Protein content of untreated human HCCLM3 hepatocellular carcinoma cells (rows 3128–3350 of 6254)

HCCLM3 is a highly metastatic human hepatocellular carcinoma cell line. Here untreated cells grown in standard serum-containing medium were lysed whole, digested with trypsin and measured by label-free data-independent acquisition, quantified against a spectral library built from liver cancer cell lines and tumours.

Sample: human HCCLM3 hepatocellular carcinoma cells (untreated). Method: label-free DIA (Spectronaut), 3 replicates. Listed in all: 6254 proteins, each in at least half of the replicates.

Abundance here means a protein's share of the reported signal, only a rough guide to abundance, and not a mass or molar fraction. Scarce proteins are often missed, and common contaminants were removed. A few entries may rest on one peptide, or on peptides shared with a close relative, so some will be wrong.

| gene | protein | abundance (ppm) | found in |
| --- | --- | --- | --- |
| VPS13C | Intermembrane lipid transfer protein VPS13C | 27 | 3/3 |
| PTGIS | Prostacyclin synthase | 27 | 3/3 |
| UBE2D1/UBE2D4 | Ubiquitin-conjugating enzyme E2 D1 | 27 | 3/3 |
| NAGLU | Alpha-N-acetylglucosaminidase | 27 | 3/3 |
| URM1 | Ubiquitin-related modifier 1 | 27 | 3/3 |
| ERI3 | ERI1 exoribonuclease 3 | 27 | 3/3 |
| IGF2BP2 | Insulin-like growth factor 2 mRNA-binding protein 2 | 27 | 3/3 |
| KIF1B | Kinesin-like protein KIF1B | 27 | 3/3 |
| ARHGDIB | Rho GDP-dissociation inhibitor 2 | 27 | 3/3 |
| GATD1 | Glutamine amidotransferase-like class 1 domain-containing protein 1 | 27 | 3/3 |
| BDH2 | Dehydrogenase/reductase SDR family member 6 | 27 | 3/3 |
| UBE2G2 | Ubiquitin-conjugating enzyme E2 G2 | 27 | 3/3 |
| MRPL55 | Large ribosomal subunit protein mL55 | 27 | 3/3 |
| TRAPPC4 | Trafficking protein particle complex subunit 4 | 27 | 3/3 |
| MCMBP | Mini-chromosome maintenance complex-binding protein | 27 | 3/3 |
| CREB1 | Cyclic AMP-responsive element-binding protein 1 | 27 | 3/3 |
| SAAL1 | Protein SAAL1 | 27 | 3/3 |
| THOC7 | THO complex subunit 7 | 27 | 3/3 |
| TRIM56 | E3 ubiquitin-protein ligase TRIM56 | 27 | 3/3 |
| SAMD9 | Sterile alpha motif domain-containing protein 9 | 27 | 3/3 |
| CWF19L1 | CWF19-like protein 1 | 26 | 3/3 |
| NDUFB7 | NADH dehydrogenase [ubiquinone] 1 beta subcomplex subunit 7 | 26 | 3/3 |
| RIMOC1 | RAB7A-interacting MON1-CCZ1 complex subunit 1 | 26 | 3/3 |
| AGFG1 | Arf-GAP domain and FG repeat-containing protein 1 | 26 | 3/3 |
| RPL7L1 | Ribosomal protein uL30-like | 26 | 3/3 |
| MTERF3 | Transcription termination factor 3, mitochondrial | 26 | 3/3 |
| HRAS | GTPase HRas | 26 | 3/3 |
| NIT1 | Deaminated glutathione amidase | 26 | 3/3 |
| KIF11 | Kinesin-like protein KIF11 | 26 | 3/3 |
| PAK1IP1 | p21-activated protein kinase-interacting protein 1 | 26 | 3/3 |
| LAMB2 | Laminin subunit beta-2 | 26 | 3/3 |
| ZMYM3 | Zinc finger MYM-type protein 3 | 26 | 3/3 |
| IMP4 | U3 small nucleolar ribonucleoprotein protein IMP4 | 26 | 3/3 |
| CRK | Adapter molecule crk | 26 | 3/3 |
| RCOR1 | REST corepressor 1 | 26 | 3/3 |
| MYO18A | Unconventional myosin-XVIIIa | 26 | 3/3 |
| ITGA5 | Integrin alpha-5 | 26 | 3/3 |
| CHM | Rab proteins geranylgeranyltransferase component A 1 | 26 | 3/3 |
| UPRT | Uracil phosphoribosyltransferase homolog | 26 | 3/3 |
| EXOC3 | Exocyst complex component 3 | 26 | 3/3 |
| MYCBP | c-Myc-binding protein | 26 | 3/3 |
| GBP2 | Guanylate-binding protein 2 | 26 | 3/3 |
| UHRF1 | E3 ubiquitin-protein ligase UHRF1 | 26 | 3/3 |
| IDH3B | Isocitrate dehydrogenase [NAD] subunit beta, mitochondrial | 26 | 3/3 |
| PI4KB | Phosphatidylinositol 4-kinase beta | 26 | 3/3 |
| UBE3A | Ubiquitin-protein ligase E3A | 26 | 3/3 |
| PIP4P1 | Type 1 phosphatidylinositol 4,5-bisphosphate 4-phosphatase | 26 | 3/3 |
| CYHR1 | Cysteine and histidine-rich protein 1 | 26 | 3/3 |
| CCS | Copper chaperone for superoxide dismutase | 26 | 3/3 |
| LRBA | Lipopolysaccharide-responsive and beige-like anchor protein | 26 | 3/3 |
| STAT6 | Signal transducer and activator of transcription 6 | 26 | 3/3 |
| ECHDC1 | Ethylmalonyl-CoA decarboxylase | 26 | 3/3 |
| DERA | Deoxyribose-phosphate aldolase | 26 | 3/3 |
| QDPR | Dihydropteridine reductase | 26 | 3/3 |
| MPRIP | Myosin phosphatase Rho-interacting protein | 26 | 3/3 |
| AARS2 | Alanine--tRNA ligase, mitochondrial | 26 | 3/3 |
| SUGT1 | Protein SGT1 homolog | 26 | 3/3 |
| DHRS7 | Dehydrogenase/reductase SDR family member 7 | 26 | 3/3 |
| PEX19 | Peroxisomal biogenesis factor 19 | 26 | 3/3 |
| UTP18 | U3 small nucleolar RNA-associated protein 18 homolog | 26 | 3/3 |
| MORF4L2 | Mortality factor 4-like protein 2 | 26 | 3/3 |
| BCS1L | Mitochondrial chaperone BCS1 | 26 | 3/3 |
| RLN2 | Prorelaxin H2 | 26 | 3/3 |
| PEF1 | Peflin | 26 | 3/3 |
| RBBP5 | Retinoblastoma-binding protein 5 | 26 | 3/3 |
| EDF1 | Endothelial differentiation-related factor 1 | 26 | 3/3 |
| TIGAR | Fructose-2,6-bisphosphatase TIGAR | 26 | 3/3 |
| TGS1 | Trimethylguanosine synthase | 26 | 3/3 |
| DHRS3 | Short-chain dehydrogenase/reductase 3 | 26 | 3/3 |
| NACC1 | Nucleus accumbens-associated protein 1 | 26 | 3/3 |
| SEPTIN8 | Septin-8 | 26 | 3/3 |
| PBRM1 | Protein polybromo-1 | 26 | 3/3 |
| SNX9 | Sorting nexin-9 | 26 | 3/3 |
| ORC3 | Origin recognition complex subunit 3 | 26 | 3/3 |
| PHF14 | PHD finger protein 14 | 26 | 3/3 |
| CD55 | Complement decay-accelerating factor | 26 | 3/3 |
| GTF2H4 | General transcription factor IIH subunit 4 | 26 | 3/3 |
| SNX4 | Sorting nexin-4 | 26 | 3/3 |
| EARS2 | Nondiscriminating glutamyl-tRNA synthetase EARS2, mitochondrial | 26 | 3/3 |
| AQR | RNA helicase aquarius | 26 | 3/3 |
| TXLNA | Alpha-taxilin | 26 | 3/3 |
| KDM2A | Lysine-specific demethylase 2A | 26 | 3/3 |
| SHKBP1 | SH3KBP1-binding protein 1 | 26 | 3/3 |
| ACSS1 | Acetyl-coenzyme A synthetase 2-like, mitochondrial | 25 | 3/3 |
| RABIF | Guanine nucleotide exchange factor MSS4 | 25 | 3/3 |
| CFAP20 | Cilia- and flagella-associated protein 20 | 25 | 3/3 |
| YIPF3 | Protein YIPF3 | 25 | 3/3 |
| DDX52 | Probable ATP-dependent RNA helicase DDX52 | 25 | 3/3 |
| ACTR10 | Actin-related protein 10 | 25 | 3/3 |
| POLR3C | DNA-directed RNA polymerase III subunit RPC3 | 25 | 3/3 |
| ANPEP | Aminopeptidase N | 25 | 3/3 |
| PSMG4 | Proteasome assembly chaperone 4 | 25 | 3/3 |
| ARLN | Sarcoplasmic/endoplasmic reticulum calcium ATPase regulator ARLN | 25 | 3/3 |
| NT5C | 5'(3')-deoxyribonucleotidase, cytosolic type | 25 | 3/3 |
| RBM17 | Splicing factor 45 | 25 | 3/3 |
| RPP30 | Ribonuclease P protein subunit p30 | 25 | 3/3 |
| NEDD4L | E3 ubiquitin-protein ligase NEDD4-like | 25 | 3/3 |
| ARHGEF18 | Rho guanine nucleotide exchange factor 18 | 25 | 2/3 |
| GOLIM4 | Golgi integral membrane protein 4 | 25 | 3/3 |
| VRK2 | Serine/threonine-protein kinase VRK2 | 25 | 3/3 |
| PIR | Pirin | 25 | 3/3 |
| EXOSC9 | Exosome complex component RRP45 | 25 | 3/3 |
| TMEM164 | Transmembrane protein 164 | 25 | 3/3 |
| CLASP1 | CLIP-associating protein 1 | 25 | 3/3 |
| TSPAN13 | Tetraspanin-13 | 25 | 3/3 |
| SLC35A4 | SLC35A4 upstream open reading frame protein | 25 | 3/3 |
| UBL4A | Ubiquitin-like protein 4A | 25 | 3/3 |
| GPR89A/GPR89B | Golgi pH regulator A | 25 | 3/3 |
| PRKAB1 | 5'-AMP-activated protein kinase subunit beta-1 | 25 | 3/3 |
| HLTF | Helicase-like transcription factor | 25 | 3/3 |
| NME6 | Nucleoside diphosphate kinase 6 | 25 | 3/3 |
| PNO1 | RNA-binding protein PNO1 | 25 | 3/3 |
| RIPK2 | Receptor-interacting serine/threonine-protein kinase 2 | 25 | 3/3 |
| ATP6V0A1 | V-type proton ATPase 116 kDa subunit a 1 | 25 | 3/3 |
| FIBP | Acidic fibroblast growth factor intracellular-binding protein | 25 | 3/3 |
| REEP6 | Receptor expression-enhancing protein 6 | 25 | 3/3 |
| PEX11B | Peroxisomal membrane protein 11B | 25 | 3/3 |
| ZNF326 | DBIRD complex subunit ZNF326 | 25 | 3/3 |
| CHID1 | Chitinase domain-containing protein 1 | 25 | 3/3 |
| LYN | Tyrosine-protein kinase Lyn | 25 | 3/3 |
| SEC24D | Protein transport protein Sec24D | 25 | 3/3 |
| PLCB1 | 1-phosphatidylinositol 4,5-bisphosphate phosphodiesterase beta-1 | 25 | 3/3 |
| DRG2 | Developmentally-regulated GTP-binding protein 2 | 25 | 3/3 |
| CBX1 | Chromobox protein homolog 1 | 25 | 3/3 |
| OCRL | Inositol polyphosphate 5-phosphatase OCRL | 25 | 3/3 |
| MAP4K4 | Mitogen-activated protein kinase kinase kinase kinase 4 | 25 | 3/3 |
| HSBP1 | Heat shock factor-binding protein 1 | 25 | 3/3 |
| ANKLE2 | Ankyrin repeat and LEM domain-containing protein 2 | 25 | 3/3 |
| NOP16 | Nucleolar protein 16 | 25 | 3/3 |
| BRAT1 | Integrator complex assembly factor BRAT1 | 25 | 3/3 |
| INTS1 | Integrator complex subunit 1 | 25 | 3/3 |
| PPAN | Suppressor of SWI4 1 homolog | 25 | 3/3 |
| DCAF10 | DDB1- and CUL4-associated factor 10 | 25 | 3/3 |
| HSPA12A | Heat shock 70 kDa protein 12A | 25 | 3/3 |
| GULP1 | PTB domain-containing engulfment adapter protein 1 | 25 | 3/3 |
| VPS13A | Intermembrane lipid transfer protein VPS13A | 25 | 3/3 |
| NFS1 | Cysteine desulfurase | 25 | 3/3 |
| AGO1 | Protein argonaute-1 | 25 | 3/3 |
| H6PD | GDH/6PGL endoplasmic bifunctional protein | 25 | 3/3 |
| RPE | Ribulose-phosphate 3-epimerase | 25 | 3/3 |
| TMEM50B | Transmembrane protein 50B | 25 | 3/3 |
| STRN3 | Striatin-3 | 25 | 3/3 |
| CDK5RAP3 | CDK5 regulatory subunit-associated protein 3 | 25 | 3/3 |
| MFF | Mitochondrial fission factor | 25 | 3/3 |
| RNF5 | E3 ubiquitin-protein ligase RNF5 | 25 | 3/3 |
| GPRASP2 | G-protein coupled receptor-associated sorting protein 2 | 25 | 3/3 |
| FAIM | Fas apoptotic inhibitory molecule 1 | 25 | 3/3 |
| FKBP15 | FK506-binding protein 15 | 25 | 3/3 |
| APOL1 | Apolipoprotein L1 | 25 | 3/3 |
| ZPR1 | Zinc finger protein ZPR1 | 24 | 3/3 |
| SLC38A1 | Sodium-coupled neutral amino acid symporter 1 | 24 | 3/3 |
| MEN1 | Menin | 24 | 3/3 |
| PPP1R14B | Protein phosphatase 1 regulatory subunit 14B | 24 | 3/3 |
| UROD | Uroporphyrinogen decarboxylase | 24 | 3/3 |
| AP3S1 | AP-3 complex subunit sigma-1 | 24 | 3/3 |
| VTI1B | Vesicle transport through interaction with t-SNAREs homolog 1B | 24 | 3/3 |
| PDE6D | Retinal rod rhodopsin-sensitive cGMP 3',5'-cyclic phosphodiesterase subunit delta | 24 | 3/3 |
| PAM16 | Mitochondrial import inner membrane translocase subunit TIM16 | 24 | 3/3 |
| THUMPD3 | tRNA (guanine(6)-N(2))-methyltransferase THUMP3 | 24 | 3/3 |
| SF3A2 | Splicing factor 3A subunit 2 | 24 | 3/3 |
| ATP6V1H | V-type proton ATPase subunit H | 24 | 3/3 |
| CYTH1 | Cytohesin-1 | 24 | 3/3 |
| STX5 | Syntaxin-5 | 24 | 3/3 |
| GTPBP6 | Putative GTP-binding protein 6 | 24 | 3/3 |
| RWDD1 | RWD domain-containing protein 1 | 24 | 3/3 |
| MRPL43 | Large ribosomal subunit protein mL43 | 24 | 3/3 |
| ORMDL3 | ORM1-like protein 3 | 24 | 3/3 |
| CHUK | Inhibitor of nuclear factor kappa-B kinase subunit alpha | 24 | 3/3 |
| ROBO1 | Roundabout homolog 1 | 24 | 3/3 |
| EI24 | Etoposide-induced protein 2.4 homolog | 24 | 3/3 |
| DDX51 | ATP-dependent RNA helicase DDX51 | 24 | 3/3 |
| RENBP | N-acylglucosamine 2-epimerase | 24 | 3/3 |
| SLC41A3 | Solute carrier family 41 member 3 | 24 | 3/3 |
| VPS18 | Vacuolar protein sorting-associated protein 18 homolog | 24 | 3/3 |
| MAP3K20 | Mitogen-activated protein kinase kinase kinase 20 | 24 | 3/3 |
| TMEM168 | Transmembrane protein 168 | 24 | 3/3 |
| SNX8 | Sorting nexin-8 | 24 | 3/3 |
| NOL9 | Polynucleotide 5'-hydroxyl-kinase NOL9 | 24 | 3/3 |
| ECD | Protein ecdysoneless homolog | 24 | 2/3 |
| RP2 | Protein XRP2 | 24 | 3/3 |
| ALG1 | Chitobiosyldiphosphodolichol beta-mannosyltransferase | 24 | 3/3 |
| LYRM4 | LYR motif-containing protein 4 | 24 | 3/3 |
| PPIH | Peptidyl-prolyl cis-trans isomerase H | 24 | 3/3 |
| PDIA2 | Protein disulfide-isomerase A2 | 24 | 3/3 |
| SMARCA2 | SWI/SNF-related matrix-associated actin-dependent regulator of chromatin subfamily A member 2 | 24 | 3/3 |
| NR2C2AP | Nuclear receptor 2C2-associated protein | 24 | 3/3 |
| RSL24D1 | Probable ribosome biogenesis protein RLP24 | 24 | 3/3 |
| FAHD2A | Oxaloacetate tautomerase FAHD2A, mitochondrial | 24 | 3/3 |
| ABCG2 | Broad substrate specificity ATP-binding cassette transporter ABCG2 | 24 | 3/3 |
| AFG2A | ATPase family gene 2 protein homolog A | 24 | 3/3 |
| TRIP10 | Cdc42-interacting protein 4 | 24 | 3/3 |
| UTP23 | rRNA-processing protein UTP23 homolog | 24 | 3/3 |
| CEMIP2 | Cell surface hyaluronidase CEMIP2 | 24 | 3/3 |
| TUSC3 | Dolichyl-diphosphooligosaccharide--protein glycosyltransferase subunit TUSC3 | 24 | 3/3 |
| WASHC2A | WASH complex subunit 2A | 24 | 3/3 |
| DNPH1 | 5-hydroxymethyl-dUMP N-hydrolase | 24 | 3/3 |
| UBR5 | E3 ubiquitin-protein ligase UBR5 | 24 | 3/3 |
| LDAF1 | Lipid droplet assembly factor 1 | 24 | 3/3 |
| PPP1R37 | Protein phosphatase 1 regulatory subunit 37 | 24 | 3/3 |
| OAS2 | 2'-5'-oligoadenylate synthase 2 | 24 | 3/3 |
| VNN1 | Pantetheinase | 24 | 3/3 |
| ATG101 | Autophagy-related protein 101 | 24 | 3/3 |
| CASP6 | Caspase-6 | 24 | 3/3 |
| KIRREL1 | Kin of IRRE-like protein 1 | 24 | 3/3 |
| MRPS18B | Small ribosomal subunit protein mS40 | 24 | 3/3 |
| POLR2D | DNA-directed RNA polymerase II subunit RPB4 | 24 | 3/3 |
| CCDC9 | Coiled-coil domain-containing protein 9 | 24 | 3/3 |
| TIPRL | TIP41-like protein | 24 | 3/3 |
| GCC2 | GRIP and coiled-coil domain-containing protein 2 | 24 | 3/3 |
| SH3GLB2 | Endophilin-B2 | 24 | 3/3 |
| RPTOR | Regulatory-associated protein of mTOR | 24 | 3/3 |
| NMI | N-myc-interactor | 24 | 3/3 |
| PKN2 | Serine/threonine-protein kinase N2 | 24 | 3/3 |
| NENF | Neudesin | 24 | 3/3 |
| ADISSP | Adipose-secreted signaling protein | 24 | 3/3 |
| METTL1 | tRNA (guanine-N(7)-)-methyltransferase | 24 | 3/3 |
| ARAF | Serine/threonine-protein kinase A-Raf | 24 | 3/3 |
| PAPOLA | Poly(A) polymerase alpha | 24 | 3/3 |
| TIMP3 | Metalloproteinase inhibitor 3 | 24 | 3/3 |
| RETREG2 | Reticulophagy regulator 2 | 24 | 3/3 |
| GGCT | Gamma-glutamylcyclotransferase | 24 | 3/3 |
| AMPD2 | AMP deaminase 2 | 23 | 3/3 |
| OPLAH | 5-oxoprolinase | 23 | 3/3 |